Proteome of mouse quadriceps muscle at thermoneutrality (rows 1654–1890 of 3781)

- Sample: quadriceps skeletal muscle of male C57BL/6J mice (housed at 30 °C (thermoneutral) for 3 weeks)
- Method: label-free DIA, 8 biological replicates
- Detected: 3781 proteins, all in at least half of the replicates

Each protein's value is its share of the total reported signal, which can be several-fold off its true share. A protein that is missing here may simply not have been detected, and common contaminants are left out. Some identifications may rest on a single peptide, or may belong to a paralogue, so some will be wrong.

Ptpn11 (Tyrosine-protein phosphatase non-receptor type 11): 18 ppm; Cav2 (Caveolin-2): 18 ppm; Ykt6 (Synaptobrevin homolog YKT6): 18 ppm; Stxbp3 (Syntaxin-binding protein 3): 18 ppm; Txndc5 (Thioredoxin domain-containing protein 5): 18 ppm; Copb1 (Coatomer subunit beta): 18 ppm; Fdps (Farnesyl pyrophosphate synthase): 18 ppm; Itih3 (Inter-alpha-trypsin inhibitor heavy chain H3): 18 ppm; Bckdha (2-oxoisovalerate dehydrogenase subunit alpha, mitochondrial): 18 ppm; Prpf8 (Pre-mRNA-processing-splicing factor 8): 18 ppm; Acaca (Acetyl-CoA carboxylase 1): 18 ppm; Bag2 (BAG family molecular chaperone regulator 2): 18 ppm; Arl8b (ADP-ribosylation factor-like protein 8B): 18 ppm; Bckdk (Branched-chain alpha-ketoacid dehydrogenase kinase): 18 ppm; Armt1 (Damage-control phosphatase ARMT1): 18 ppm; Amer2 (APC membrane recruitment protein 2): 18 ppm; Zc3h15 (Zinc finger CCCH domain-containing protein 15): 18 ppm; Mtx2 (Metaxin-2): 18 ppm; Txnrd2/Txnrd1 (Thioredoxin reductase 2, mitochondrial): 18 ppm; Ccdc47 (PAT complex subunit CCDC47): 18 ppm; Sec61b (Protein transport protein Sec61 subunit beta): 18 ppm; Phyhip (Phytanoyl-CoA hydroxylase-interacting protein): 18 ppm; Ahsa2 (Activator of 90 kDa heat shock protein ATPase homolog 2): 18 ppm, seen in 6 of 8; Acp6 (Lysophosphatidic acid phosphatase type 6): 18 ppm.
Ap2a1/Ap2a2 (AP-2 complex subunit alpha-1): 18 ppm; Pals2 (Protein PALS2): 18 ppm; Erlin2 (Erlin-2): 18 ppm; Sec23a (Protein transport protein Sec23A): 18 ppm; Slc25a22 (Mitochondrial glutamate carrier 1): 18 ppm; Cobl (Protein cordon-bleu): 18 ppm; Cops5 (COP9 signalosome complex subunit 5): 18 ppm; Diaph1 (Protein diaphanous homolog 1): 18 ppm; Esyt2 (Extended synaptotagmin-2): 18 ppm; Hras (GTPase HRas): 18 ppm; Ccdc124 (Coiled-coil domain-containing protein 124): 18 ppm; Cavin3 (Caveolae-associated protein 3): 18 ppm; Tmx3 (Protein disulfide-isomerase TMX3): 18 ppm; Khdrbs1 (KH domain-containing, RNA-binding, signal transduction-associated protein 1): 18 ppm; Ptges3l (Putative protein PTGES3L): 18 ppm; Npc2 (NPC intracellular cholesterol transporter 2): 18 ppm; Uchl1 (Ubiquitin carboxyl-terminal hydrolase isozyme L1): 18 ppm; Ago2 (Protein argonaute-2): 18 ppm; Dctn3 (Dynactin subunit 3): 18 ppm; Ado (2-aminoethanethiol dioxygenase): 18 ppm; Sars1 (Serine--tRNA ligase, cytoplasmic): 18 ppm; Vps4b/Vps4a (Vacuolar protein sorting-associated protein 4B): 18 ppm; Igkc (Immunoglobulin kappa constant): 18 ppm; Atad3a (ATPase family AAA domain-containing protein 3A): 18 ppm.
Ubqln2 (Ubiquilin-2): 18 ppm; Col4a3 (Collagen alpha-3(IV) chain): 18 ppm; Uba3 (NEDD8-activating enzyme E1 catalytic subunit): 18 ppm; Abce1 (ATP-binding cassette sub-family E member 1): 18 ppm; Chmp7 (Charged multivesicular body protein 7): 18 ppm; Nfix (Nuclear factor 1 X-type): 18 ppm; Csde1 (Cold shock domain-containing protein E1): 18 ppm; Pon1 (Serum paraoxonase/arylesterase 1): 18 ppm, seen in 7 of 8; Trak1 (Trafficking kinesin-binding protein 1): 18 ppm; Bola2 (BolA-like protein 2): 18 ppm; U2af2 (Splicing factor U2AF 65 kDa subunit): 17 ppm; Nucb1 (Nucleobindin-1): 17 ppm; Hapln2 (Hyaluronan and proteoglycan link protein 2): 17 ppm, seen in 7 of 8; Hsph1 (Heat shock protein 105 kDa): 17 ppm; Niban1 (Protein Niban 1): 17 ppm; Ranbp2 (E3 SUMO-protein ligase RanBP2): 17 ppm; Ube2g1 (Ubiquitin-conjugating enzyme E2 G1): 17 ppm; Jagn1 (Protein jagunal homolog 1): 17 ppm; Qki (KH domain-containing RNA-binding protein QKI): 17 ppm; Sephs1 (Selenide, water dikinase 1): 17 ppm; Hsdl2 (Hydroxysteroid dehydrogenase-like protein 2): 17 ppm; Pm20d2 (Xaa-Arg dipeptidase): 17 ppm; Picalm (Phosphatidylinositol-binding clathrin assembly protein): 17 ppm; Retreg1 (Reticulophagy regulator 1): 17 ppm.
Plaat3 (Phospholipase A and acyltransferase 3): 17 ppm; Fis1 (Mitochondrial fission 1 protein): 17 ppm; Crk (Adapter molecule crk): 17 ppm; Memo1 (Protein MEMO1): 17 ppm; Eri3 (ERI1 exoribonuclease 3): 17 ppm; Gps1 (COP9 signalosome complex subunit 1): 17 ppm; Ndufaf3 (NADH dehydrogenase [ubiquinone] 1 alpha subcomplex assembly factor 3): 17 ppm; Csnk2b (Casein kinase II subunit beta): 17 ppm; Sh3bgrl3 (SH3 domain-binding glutamic acid-rich-like protein 3): 17 ppm; Phykpl (5-phosphohydroxy-L-lysine phospho-lyase): 17 ppm; H2-D1 (H-2 class I histocompatibility antigen, D-B alpha chain): 17 ppm; Eif3c (Eukaryotic translation initiation factor 3 subunit C): 17 ppm; Dnm2/Dnm3 (Dynamin-2): 17 ppm; Aldh5a1 (Succinate-semialdehyde dehydrogenase, mitochondrial): 17 ppm; Gstm4 (Glutathione S-transferase Mu 4): 17 ppm; Stt3b (Dolichyl-diphosphooligosaccharide--protein glycosyltransferase subunit STT3B): 17 ppm; Nek7 (Serine/threonine-protein kinase Nek7): 17 ppm; Hyou1 (Hypoxia up-regulated protein 1): 17 ppm; Khsrp/Fubp1 (Far upstream element-binding protein 2): 17 ppm; Psmd14 (26S proteasome non-ATPase regulatory subunit 14): 17 ppm; Fbln5 (Fibulin-5): 17 ppm; Timm8b (Mitochondrial import inner membrane translocase subunit Tim8 B): 17 ppm; Cbx3 (Chromobox protein homolog 3): 17 ppm; Mrpl43 (Large ribosomal subunit protein mL43): 17 ppm.
Rbbp4/Rbbp7 (Histone-binding protein RBBP4): 17 ppm; Serpinf2 (Alpha-2-antiplasmin): 17 ppm; Srsf7 (Serine/arginine-rich splicing factor 7): 17 ppm; Abhd14b (Putative protein-lysine deacylase ABHD14B): 17 ppm; Uqcc2 (Ubiquinol-cytochrome c reductase complex assembly factor 2): 17 ppm; Pptc7 (Protein phosphatase PTC7 homolog): 17 ppm; Echdc1 (Ethylmalonyl-CoA decarboxylase): 17 ppm; Agpat3 (1-acyl-sn-glycerol-3-phosphate acyltransferase gamma): 17 ppm; Afg3l2 (Mitochondrial inner membrane m-AAA protease component AFG3L2): 16 ppm; Ranbp1 (Ran-specific GTPase-activating protein): 16 ppm; Pnpo (Pyridoxine-5'-phosphate oxidase): 16 ppm; Dctn6 (Dynactin subunit 6): 16 ppm; Prkag1/Prkag3 (5'-AMP-activated protein kinase subunit gamma-1): 16 ppm; Cirbp (Cold-inducible RNA-binding protein): 16 ppm, seen in 7 of 8; Plin3 (Perilipin-3): 16 ppm; Ppcs (Phosphopantothenate--cysteine ligase): 16 ppm; Hpcal1 (Hippocalcin-like protein 1): 16 ppm; Ttll12 (Tubulin--tyrosine ligase-like protein 12): 16 ppm; Epb41l2 (Band 4.1-like protein 2): 16 ppm; Dffa (DNA fragmentation factor subunit alpha): 16 ppm; Coa6 (Cytochrome c oxidase assembly factor 6 homolog): 16 ppm; Tomm5 (Mitochondrial import receptor subunit TOM5 homolog): 16 ppm; Cnih4 (Protein cornichon homolog 4): 16 ppm, seen in 7 of 8; Lrrc47 (Leucine-rich repeat-containing protein 47): 16 ppm.
Srsf2 (Serine/arginine-rich splicing factor 2): 16 ppm; Mcfd2 (Multiple coagulation factor deficiency protein 2 homolog): 16 ppm; Apoc3 (Apolipoprotein C-III): 16 ppm; Mcam (Cell surface glycoprotein MUC18): 16 ppm; Inhca (Inhibitor of carbonic anhydrase): 16 ppm; Mgll (Monoglyceride lipase): 16 ppm; Myo18a (Unconventional myosin-XVIIIa): 16 ppm; Gda (Guanine deaminase): 16 ppm; Vps36 (Vacuolar protein-sorting-associated protein 36): 16 ppm; Myoc (Myocilin): 16 ppm; Palld (Palladin): 16 ppm; Bpnt1 (3'(2'),5'-bisphosphate nucleotidase 1): 16 ppm; Mlkl (Mixed lineage kinase domain-like protein): 16 ppm; Emc3 (ER membrane protein complex subunit 3): 16 ppm; Ubr4 (E3 ubiquitin-protein ligase UBR4): 16 ppm; Aldh1l1 (Cytosolic 10-formyltetrahydrofolate dehydrogenase): 16 ppm; Htra2 (Serine protease HTRA2, mitochondrial): 16 ppm; Ndufaf4 (NADH dehydrogenase [ubiquinone] 1 alpha subcomplex assembly factor 4): 16 ppm; Clpp (ATP-dependent Clp protease proteolytic subunit, mitochondrial): 16 ppm; Dnm3 (Dynamin-3): 16 ppm; Parvb (Beta-parvin): 16 ppm; Pon2 (Serum paraoxonase/arylesterase 2): 16 ppm; Afdn (Afadin): 16 ppm; Lin52 (Protein lin-52 homolog): 16 ppm, seen in 4 of 8.
Trim28 (Transcription intermediary factor 1-beta): 16 ppm; Vwa1 (von Willebrand factor A domain-containing protein 1): 16 ppm; Nfu1 (NFU1 iron-sulfur cluster scaffold homolog, mitochondrial): 16 ppm; Snx2 (Sorting nexin-2): 16 ppm; Abcc9 (ATP-binding cassette sub-family C member 9): 16 ppm; Maoa (Amine oxidase [flavin-containing] A): 16 ppm; Dhrs11 (Dehydrogenase/reductase SDR family member 11): 16 ppm; Cyp27a1 (Sterol 26-hydroxylase, mitochondrial): 16 ppm; Tmx4 (Thioredoxin-related transmembrane protein 4): 16 ppm; Ssb (Lupus La protein homolog): 16 ppm; Lactb (Serine beta-lactamase-like protein LACTB, mitochondrial): 16 ppm; Napg (Gamma-soluble NSF attachment protein): 16 ppm; Ace (Angiotensin-converting enzyme): 16 ppm; Tomm34 (Mitochondrial import receptor subunit TOM34): 16 ppm; Zfyve19 (Abscission/NoCut checkpoint regulator): 16 ppm; Rps6ka3 (Ribosomal protein S6 kinase alpha-3): 16 ppm; Rps29 (Small ribosomal subunit protein uS14): 16 ppm; Mien1 (Migration and invasion enhancer 1): 16 ppm; Rap1b (Ras-related protein Rap-1b): 16 ppm, seen in 6 of 8; Ganab (Neutral alpha-glucosidase AB): 16 ppm; Nck1 (SH2/SH3 adapter protein Nck1): 16 ppm; Fam114a2 (Protein FAM114A2): 16 ppm; Tsfm (Elongation factor Ts, mitochondrial): 16 ppm; Slc12a2 (Solute carrier family 12 member 2): 16 ppm.
Q8VE95 (UPF0598 protein C8orf82 homolog): 16 ppm; Eif4e3 (Eukaryotic translation initiation factor 4E type 3): 16 ppm; Bax (Apoptosis regulator BAX): 16 ppm; Clint1 (Clathrin interactor 1): 16 ppm; Mars1 (Methionine--tRNA ligase, cytoplasmic): 16 ppm; Mtpn (Myotrophin): 16 ppm; Rnf126 (E3 ubiquitin-protein ligase RNF126): 16 ppm; Acss1 (Acetyl-coenzyme A synthetase 2-like, mitochondrial): 16 ppm; Tmco1 (Calcium load-activated calcium channel): 16 ppm; Paip1 (Polyadenylate-binding protein-interacting protein 1): 15 ppm; Hnmt (Histamine N-methyltransferase): 15 ppm; Scarb2 (Lysosome membrane protein 2): 15 ppm; Rpl29 (Large ribosomal subunit protein eL29): 15 ppm; Nt5c1a (Cytosolic 5'-nucleotidase 1A): 15 ppm; Chaf1b (Chromatin assembly factor 1 subunit B): 15 ppm; Pnp (Purine nucleoside phosphorylase): 15 ppm, seen in 7 of 8; Alpk3 (Alpha-protein kinase 3): 15 ppm; Mix23 (Protein MIX23): 15 ppm; Hpdl (4-hydroxyphenylpyruvate dioxygenase-like protein): 15 ppm; Efemp1 (EGF-containing fibulin-like extracellular matrix protein 1): 15 ppm; Osbp (Oxysterol-binding protein 1): 15 ppm; Clta (Clathrin light chain A): 15 ppm; Sh3glb1 (Endophilin-B1): 15 ppm; Clasp1 (CLIP-associating protein 1): 15 ppm.
Rexo2 (Oligoribonuclease, mitochondrial): 15 ppm; Septin8 (Septin-8): 15 ppm, seen in 7 of 8; Gsk3b (Glycogen synthase kinase-3 beta): 15 ppm; Tapt1 (Transmembrane anterior posterior transformation protein 1): 15 ppm; Vkorc1 (Vitamin K epoxide reductase complex subunit 1): 15 ppm; Eif3h (Eukaryotic translation initiation factor 3 subunit H): 15 ppm; Ugdh (UDP-glucose 6-dehydrogenase): 15 ppm; Ephx1 (Epoxide hydrolase 1): 15 ppm; Gsk3a/Gsk3b (Glycogen synthase kinase-3 alpha): 15 ppm; Apex1 (DNA repair nuclease/redox regulator APEX1): 15 ppm; H2-Q10/H2-D1/H2-K1 (H-2 class I histocompatibility antigen, Q10 alpha chain): 15 ppm; Armc10 (Armadillo repeat-containing protein 10): 15 ppm, seen in 4 of 8; Septin11 (Septin-11): 15 ppm; Guk1 (Guanylate kinase): 15 ppm; Arpc2 (Actin-related protein 2/3 complex subunit 2): 15 ppm; Nudt2 (Bis(5'-nucleosyl)-tetraphosphatase [asymmetrical]): 15 ppm; Gclm (Glutamate--cysteine ligase regulatory subunit): 15 ppm; Caprin1 (Caprin-1): 15 ppm; Mapkapk2/Mapkapk3 (MAP kinase-activated protein kinase 2): 15 ppm; Pdcd6 (Programmed cell death protein 6): 15 ppm; Alad (Delta-aminolevulinic acid dehydratase): 15 ppm; Gmfb (Glia maturation factor beta): 15 ppm; Xkr5 (XK-related protein 5): 15 ppm; G0s2 (G0/G1 switch protein 2): 15 ppm.
Cpox (Oxygen-dependent coproporphyrinogen-III oxidase, mitochondrial): 15 ppm; Ogt (UDP-N-acetylglucosamine--peptide N-acetylglucosaminyltransferase 110 kDa subunit): 15 ppm; Hook3 (Protein Hook homolog 3): 15 ppm; Ddx10 (Probable ATP-dependent RNA helicase DDX10): 14 ppm; Fabp1 (Fatty acid-binding protein, liver): 14 ppm; Sri (Sorcin): 14 ppm; Arpc3 (Actin-related protein 2/3 complex subunit 3): 14 ppm; Dync1i2 (Cytoplasmic dynein 1 intermediate chain 2): 14 ppm; Smtn (Smoothelin): 14 ppm; Ubap2l (Ubiquitin-associated protein 2-like): 14 ppm; Clptm1 (Putative lipid scramblase CLPTM1): 14 ppm; Pdk4 ([Pyruvate dehydrogenase (acetyl-transferring)] kinase isozyme 4, mitochondrial): 14 ppm; Uap1l1 (UDP-N-acetylhexosamine pyrophosphorylase-like protein 1): 14 ppm; Mtx1 (Metaxin-1): 14 ppm; Ruvbl2 (RuvB-like 2): 14 ppm; Mospd1 (Motile sperm domain-containing protein 1): 14 ppm; Acat2 (Acetyl-CoA acetyltransferase, cytosolic): 14 ppm; Chp1 (Calcineurin B homologous protein 1): 14 ppm; Arpc1a (Actin-related protein 2/3 complex subunit 1A): 14 ppm; Tmem205 (Transmembrane protein 205): 14 ppm; Tacc2 (Transforming acidic coiled-coil-containing protein 2): 14 ppm.